# Proteome of the nucleus pulposus from young human cadaveric lumbar intervertebral discs (rows 1–417 of 834)

The nucleus pulposus is the gel-like centre of the intervertebral disc. It is rich in aggrecan and type II collagen and keeps the disc hydrated so that it can resist compression. Tissue was cut from the central region of intact lumbar discs from a young cadaveric donor with no reported spinal abnormality. Matrix proteins were extracted in guanidine, digested and measured by label-free mass spectrometry after peptide fractionation.

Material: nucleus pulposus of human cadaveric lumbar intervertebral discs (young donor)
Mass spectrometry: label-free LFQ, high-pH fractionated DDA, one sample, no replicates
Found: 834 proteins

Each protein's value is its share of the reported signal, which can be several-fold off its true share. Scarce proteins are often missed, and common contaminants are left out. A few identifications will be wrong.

| Gene | Accession | Abundance (ppm) |
| --- | --- | --- |
| ACAN | P16112 | 180000 |
| FN1 | P02751 | 140000 |
| COMP | P49747 | 88000 |
| COL2A1 | P02458 | 53000 |
| CHAD | O15335 | 42000 |
| COL1A2 | P08123 | 38000 |
| COL6A3 | P12111 | 34000 |
| ABI3BP | Q7Z7G0 | 31000 |
| VCAN | P13611 | 26000 |
| LUM | P51884 | 21000 |
| BGN | P21810 | 19000 |
| PRELP | P51888 | 17000 |
| CLU | P10909 | 16000 |
| COL11A2 | P13942 | 15000 |
| CILP | O75339 | 15000 |
| COL6A1 | P12109 | 13000 |
| HAPLN1 | P10915 | 12000 |
| FMOD | Q06828 | 12000 |
| CILP2 | Q8IUL8 | 9900 |
| DCN | P07585 | 9800 |
| TNC | P24821 | 8200 |
| COL6A2 | P12110 | 7900 |
| TNXB | P22105 | 7600 |
| VIM | P08670 | 7600 |
| LYZ | P61626 | 6400 |
| HSPG2 | P98160 | 6300 |
| OGN | P20774 | 5700 |
| SERPINA1 | P01009 | 5700 |
| APOD | P05090 | 4800 |
| CLEC3A | O75596 | 4700 |
| ANG | P03950 | 4500 |
| SERPINA5 | P05154 | 4300 |
| ALB | P02768 | 3900 |
| HBB | P68871 | 3000 |
| CP | P00450 | 2700 |
| TGFBI | Q15582 | 2600 |
| PRG4 | Q92954 | 2400 |
| FGFBP2 | Q9BYJ0 | 2400 |
| C3 | P01024 | 2300 |
| ANXA2/ANXA2P2 | P07355 | 2300 |
| PCOLCE | Q15113 | 2200 |
| A2M | P01023 | 2100 |
| MFGE8 | Q08431 | 2000 |
| CD109 | Q6YHK3 | 2000 |
| GSN | P06396 | 2000 |
| SLPI | P03973 | 2000 |
| RNASE4 | P34096 | 1900 |
| COL11A1 | P12107 | 1900 |
| ENO1 | P06733 | 1900 |
| SERPINE2 | P07093 | 1600 |
| TF | P02787 | 1600 |
| AEBP1 | Q8IUX7 | 1600 |
| COL12A1 | Q99715 | 1500 |
| CSPG4 | Q6UVK1 | 1400 |
| SERPING1 | P05155 | 1400 |
| PCOLCE2 | Q9UKZ9 | 1300 |
| LECT2 | O14960 | 1300 |
| FNDC1 | Q4ZHG4 | 1300 |
| HTRA1 | Q92743 | 1300 |
| ANXA1 | P04083 | 1300 |
| TNFRSF11B | O00300 | 1200 |
| SERPINA3 | P01011 | 1200 |
| CCDC80 | Q76M96 | 1200 |
| COL3A1 | P02461 | 1200 |
| BCAN | Q96GW7 | 1100 |
| THBS1 | P07996 | 1100 |
| KRT19 | P08727 | 1100 |
| KRT8 | P05787 | 1100 |
| QSOX1 | O00391 | 1100 |
| CFB | P00751 | 1000 |
| C1S | P09871 | 990 |
| LDHA | P00338 | 980 |
| EDIL3 | O43854 | 930 |
| PKM | P14618 | 910 |
| ACTA2/ACTG2 | P62736 | 900 |
| MELTF | P08582 | 860 |
| SOD3 | P08294 | 860 |
| COL5A1 | P20908 | 850 |
| GAPDH | P04406 | 830 |
| IL17B | Q9UHF5 | 820 |
| PGK1 | P00558 | 820 |
| FBN1 | P35555 | 780 |
| MATN3 | O15232 | 770 |
| TTN | Q8WZ42 | 760 |
| XYLT1 | Q86Y38 | 720 |
| CLEC3B | P05452 | 720 |
| COL15A1 | P39059 | 710 |
| MXRA5 | Q9NR99 | 700 |
| TIMP1 | P01033 | 690 |
| SRPX2 | O60687 | 690 |
| HBA1 | P69905 | 690 |
| COL5A2 | P05997 | 670 |
| CFH | P08603 | 660 |
| HHIPL2 | Q6UWX4 | 650 |
| ITIH5 | Q86UX2 | 650 |
| CNMD | O75829 | 600 |
| CHRDL2 | Q6WN34 | 590 |
| ACTG1 | P63261 | 580 |
| C4B | P0C0L5 | 570 |
| ANXA5 | P08758 | 570 |
| CTNNB1 | P35222 | 570 |
| NID2 | Q14112 | 550 |
| FRZB | Q92765 | 550 |
| COL14A1 | Q05707 | 540 |
| DPT | Q07507 | 540 |
| CKM | P06732 | 510 |
| TPI1 | P60174 | 510 |
| EMILIN1 | Q9Y6C2 | 500 |
| MATN2 | O00339 | 480 |
| VIT | Q6UXI7 | 470 |
| SMOC1 | Q9H4F8 | 460 |
| ANXA4 | P09525 | 460 |
| P0DOX7 | P0DOX7 | 460 |
| LTBP2 | Q14767 | 450 |
| IGHG1 | P0DOX5 | 440 |
| SMOC2 | Q9H3U7 | 440 |
| IGFBP7 | Q16270 | 430 |
| ASPN | Q9BXN1 | 430 |
| HAPLN3 | Q96S86 | 420 |
| CRTAC1 | Q9NQ79 | 400 |
| COL1A1 | P02452 | 400 |
| INHBA | P08476 | 390 |
| EPHX1 | P07099 | 380 |
| CYTL1 | Q9NRR1 | 380 |
| LMNA | P02545 | 380 |
| ANGPTL2 | Q9UKU9 | 350 |
| SSC5D | A1L4H1 | 330 |
| PPIB | P23284 | 330 |
| CCL18 | P55774 | 320 |
| NUCB1 | Q02818 | 320 |
| RARRES2 | Q99969 | 310 |
| PLOD1 | Q02809 | 310 |
| CLEC11A | Q9Y240 | 310 |
| THBS3 | P49746 | 300 |
| EMILIN3 | Q9NT22 | 290 |
| PRDX1 | Q06830 | 290 |
| COL9A1 | P20849 | 280 |
| ENPP2 | Q13822 | 280 |
| IQGAP1 | P46940 | 280 |
| LOXL3 | P58215 | 270 |
| THBS4 | P35443 | 270 |
| CHST3 | Q7LGC8 | 260 |
| ALDOA | P04075 | 260 |
| LOXL2 | Q9Y4K0 | 260 |
| H1-2 | P16403 | 260 |
| HUWE1 | Q7Z6Z7 | 250 |
| H4C1 | P62805 | 250 |
| RYR1 | P21817 | 240 |
| SPARC | P09486 | 240 |
| PDGFRL | Q15198 | 240 |
| CST3 | P01034 | 240 |
| CDH1 | P12830 | 230 |
| C1R | P00736 | 230 |
| UGP2 | Q16851 | 230 |
| CXCL12 | P48061 | 230 |
| TIMP3 | P35625 | 220 |
| OAF | Q86UD1 | 220 |
| SEMA3C | Q99985 | 210 |
| CLSTN1 | O94985 | 210 |
| FTL | P02792 | 200 |
| OMD | Q99983 | 190 |
| EEF1A1/EEF1A1P5 | P68104 | 190 |
| LRP1 | Q07954 | 190 |
| THBS2 | P35442 | 190 |
| CAVIN1 | Q6NZI2 | 190 |
| HSPA5 | P11021 | 190 |
| DKK3 | Q9UBP4 | 180 |
| MYL3 | P08590 | 180 |
| P4HB | P07237 | 170 |
| FBLN1 | P23142 | 170 |
| CAPS | Q13938 | 170 |
| PTN | P21246 | 170 |
| ACAT1 | P24752 | 170 |
| CALM3/CALM2/CALM1 | P0DP25 | 160 |
| TUBB4B | P68371 | 160 |
| AHNAK | Q09666 | 160 |
| PPIA | P62937 | 160 |
| RCN3 | Q96D15 | 160 |
| PLOD2 | O00469 | 160 |
| IGHV1-46 | P01743 | 150 |
| EFEMP1 | Q12805 | 150 |
| LGALS3 | P17931 | 150 |
| MB | P02144 | 150 |
| CALU | O43852 | 150 |
| MATN4 | O95460 | 150 |
| CCN2 | P29279 | 150 |
| ANOS1 | P23352 | 140 |
| RNASE1 | P07998 | 140 |
| GALNT2 | Q10471 | 140 |
| PGAM1 | P18669 | 140 |
| YWHAE | P62258 | 140 |
| H2BC13/H2BC14/H2BC15/… | Q99880 | 140 |
| CKB | P12277 | 140 |
| PDIA3 | P30101 | 140 |
| S100A6 | P06703 | 140 |
| LOX | P28300 | 140 |
| YWHAZ | P63104 | 130 |
| CAV1 | Q03135 | 130 |
| HTRA3 | P83110 | 130 |
| RNASE3 | P12724 | 130 |
| EEA1 | Q15075 | 130 |
| AGT | P01019 | 130 |
| IGFBP5 | P24593 | 130 |
| HSPA1B/HSPA1A | P0DMV9 | 130 |
| SCUBE1 | Q8IWY4 | 130 |
| CRYAB | P02511 | 120 |
| TUBA1B | P68363 | 120 |
| HBD | P02042 | 120 |
| ATRN | O75882 | 120 |
| SLIT3 | O75094 | 120 |
| ANXA6 | P08133 | 120 |
| PVR | P15151 | 110 |
| HSP90B1 | P14625 | 110 |
| FTH1 | P02794 | 110 |
| MSN | P26038 | 110 |
| PRDX6 | P30041 | 110 |
| HSP90AA1 | P07900 | 110 |
| EHD2 | Q9NZN4 | 110 |
| SEPTIN2 | Q15019 | 110 |
| HSPA8 | P11142 | 110 |
| S100A1 | P23297 | 100 |
| EFEMP2 | O95967 | 98 |
| KRT18 | P05783 | 97 |
| POFUT2 | Q9Y2G5 | 96 |
| PXYLP1 | Q8TE99 | 96 |
| MYH14 | Q7Z406 | 92 |
| MYL1 | P05976 | 92 |
| MYH7 | P12883 | 91 |
| MDK | P21741 | 89 |
| FBLN7 | Q53RD9 | 88 |
| PXDN | Q92626 | 88 |
| ECM2 | O94769 | 86 |
| ACTN4 | O43707 | 84 |
| PDGFC | Q9NRA1 | 84 |
| MFAP2 | P55001 | 84 |
| FHL1 | Q13642 | 83 |
| GGH | Q92820 | 82 |
| PROS1 | P07225 | 81 |
| SOD1 | P00441 | 81 |
| EEF1D | P29692 | 80 |
| TIMP2 | P16035 | 80 |
| IGLL5/IGLC1 | P0DOX8 | 80 |
| PGM1 | P36871 | 79 |
| PLTP | P55058 | 78 |
| ACADVL | P49748 | 78 |
| B3GNT7 | Q8NFL0 | 78 |
| ISLR | O14498 | 78 |
| MYH1 | P12882 | 78 |
| APCS | P02743 | 78 |
| NEB | P20929 | 78 |
| FABP3 | P05413 | 77 |
| DNAJC3 | Q13217 | 77 |
| RBP4 | P02753 | 76 |
| S100A4 | P26447 | 76 |
| HHIPL1 | Q96JK4 | 75 |
| CA3 | P07451 | 73 |
| RPS27A/UBA52/UBB/… | P62979 | 72 |
| CHADL | Q6NUI6 | 72 |
| APMAP | Q9HDC9 | 71 |
| IGKC | P01834 | 71 |
| HP | P00738 | 71 |
| FSTL1 | Q12841 | 70 |
| APOE | P02649 | 69 |
| IGFBP3 | P17936 | 69 |
| LPL | P06858 | 68 |
| IGLC3/IGLC2/IGLC6 | P0DOY3 | 66 |
| PSAP | P07602 | 66 |
| ORM1 | P02763 | 65 |
| GANAB | Q14697 | 63 |
| PEBP1 | P30086 | 62 |
| COL8A1 | P27658 | 61 |
| SEMA3B | Q13214 | 60 |
| RCN1 | Q15293 | 60 |
| PLA2G2A | P14555 | 59 |
| CDK17 | Q00537 | 59 |
| PPIC | P45877 | 59 |
| COL18A1 | P39060 | 58 |
| ACTN2 | P35609 | 58 |
| ACTA1 | P68133 | 58 |
| PFKP | Q01813 | 57 |
| SRPX | P78539 | 57 |
| LGALS1 | P09382 | 57 |
| CD9 | P21926 | 56 |
| APOH | P02749 | 56 |
| H3-3A | P84243 | 55 |
| OLFML2A | Q68BL7 | 55 |
| DSTN | P60981 | 54 |
| MMP3 | P08254 | 54 |
| YWHAG | P61981 | 52 |
| DDB1 | Q16531 | 51 |
| PYGL | P06737 | 51 |
| EIF4H | Q15056 | 51 |
| SOST | Q9BQB4 | 51 |
| MYH4 | Q9Y623 | 51 |
| YWHAQ | P27348 | 51 |
| PLXDC2 | Q6UX71 | 50 |
| SERPINE1 | P05121 | 50 |
| DAG1 | Q14118 | 50 |
| ALDOC | P09972 | 49 |
| PDCD6IP | Q8WUM4 | 49 |
| CFD | P00746 | 49 |
| H1-5 | P16401 | 49 |
| CLSTN2 | Q9H4D0 | 48 |
| DBNL | Q9UJU6 | 48 |
| CSRP3 | P50461 | 48 |
| RHOA | P61586 | 48 |
| GPC1 | P35052 | 48 |
| CAPG | P40121 | 48 |
| HSPB1 | P04792 | 48 |
| MDH1 | P40925 | 47 |
| HSPA2 | P54652 | 47 |
| H2AC20/H2AC18/H2AC14/… | Q16777 | 46 |
| LTBP4 | Q8N2S1 | 46 |
| PYGM | P11217 | 46 |
| NES | P48681 | 46 |
| GSTP1 | P09211 | 45 |
| SCRG1 | O75711 | 45 |
| AZGP1 | P25311 | 45 |
| G6PD | P11413 | 45 |
| SET/SETSIP | Q01105 | 45 |
| GOLGA3 | Q08378 | 44 |
| PRDX2 | P32119 | 44 |
| TPM2 | P07951 | 44 |
| DHX9 | Q08211 | 44 |
| CHST6 | Q9GZX3 | 44 |
| PDIA6 | Q15084 | 44 |
| GPI | P06744 | 43 |
| HHIP | Q96QV1 | 43 |
| COL7A1 | Q02388 | 43 |
| PARK7 | Q99497 | 43 |
| H1-0 | P07305 | 43 |
| SFRP4 | Q6FHJ7 | 42 |
| CD5L | O43866 | 42 |
| PKP1 | Q13835 | 41 |
| VWA1 | Q6PCB0 | 41 |
| GOT2 | P00505 | 41 |
| UBA1 | P22314 | 40 |
| EHD4 | Q9H223 | 40 |
| CHRD | Q9H2X0 | 40 |
| MYH2 | Q9UKX2 | 40 |
| UGDH | O60701 | 40 |
| GLDN | Q6ZMI3 | 39 |
| CHSY3 | Q70JA7 | 39 |
| PDIA4 | P13667 | 39 |
| P4HA1 | P13674 | 38 |
| CCL14 | Q16627 | 38 |
| CCN3 | P48745 | 38 |
| SPP1 | P10451 | 38 |
| TPM3 | P06753 | 38 |
| RBMX/RBMXL1/RBMXL2 | P38159 | 38 |
| VASN | Q6EMK4 | 37 |
| RSU1 | Q15404 | 37 |
| ALDH9A1 | P49189 | 37 |
| COL9A2 | Q14055 | 37 |
| PRKDC | P78527 | 37 |
| MYH3 | P11055 | 37 |
| GPX3 | P22352 | 36 |
| VCL | P18206 | 36 |
| ITGBL1 | O95965 | 36 |
| CHST14 | Q8NCH0 | 36 |
| ECM1 | Q16610 | 36 |
| AK1 | P00568 | 35 |
| FLNA | P21333 | 35 |
| GDF6 | Q6KF10 | 35 |
| CRISPLD1 | Q9H336 | 35 |
| SELENOP | P49908 | 35 |
| BIN1 | O00499 | 35 |
| TNNI1 | P19237 | 34 |
| TUBB2A | Q13885 | 34 |
| EFHD2 | Q96C19 | 34 |
| DPYSL2 | Q16555 | 33 |
| DPP4 | P27487 | 33 |
| GOLIM4 | O00461 | 33 |
| MPST | P25325 | 33 |
| CLN5 | O75503 | 32 |
| S100A10 | P60903 | 32 |
| MIA | Q16674 | 32 |
| RNASE2 | P10153 | 32 |
| LAMA5 | O15230 | 32 |
| PPP1R7 | Q15435 | 32 |
| GNB2 | P62879 | 32 |
| FBXO2 | Q9UK22 | 31 |
| PAM | P19021 | 31 |
| SYNM | O15061 | 31 |
| MANBA | O00462 | 31 |
| TYMP | P19971 | 31 |
| RAN | P62826 | 31 |
| RPS19 | P39019 | 31 |
| SDF4 | Q9BRK5 | 30 |
| S100A13 | Q99584 | 30 |
| SCUBE3 | Q8IX30 | 30 |
| SERPINH1 | P50454 | 30 |
| RPS6 | P62753 | 30 |
| ADAM15 | Q13444 | 30 |
| TAGLN | Q01995 | 29 |
| GLO1 | Q04760 | 29 |
| SPTA1 | P02549 | 29 |
| RNASET2 | O00584 | 29 |
| DPYSL3 | Q14195 | 29 |
| FSCN1 | Q16658 | 28 |
| CTSF | Q9UBX1 | 28 |
| SRI | P30626 | 28 |
| TGFB1 | P01137 | 28 |
| GDI2 | P50395 | 28 |
| PGAM2 | P15259 | 28 |
| CAPN3 | P20807 | 28 |
| ARF4 | P18085 | 28 |
| FLNB | O75369 | 28 |
| RPLP2 | P05387 | 27 |
| CLIC1 | O00299 | 27 |
| ITIH6 | Q6UXX5 | 27 |
| EEF2 | P13639 | 27 |
| CRYZ | Q08257 | 26 |
| VDAC1 | P21796 | 26 |
| CPQ | Q9Y646 | 26 |
| TPPP3 | Q9BW30 | 26 |
| ANXA11 | P50995 | 26 |

The large proteoglycan aggrecan leads the list, followed by fibronectin, cartilage oligomeric matrix protein and type II collagen, which is the expected make-up of a cartilage-like, proteoglycan-rich matrix. CD109 and CLEC3A, both proposed nucleus pulposus markers, are detected. Plasma proteins such as albumin, haemoglobin and alpha-1-antitrypsin appear at lower levels, even though this is the avascular part of the disc.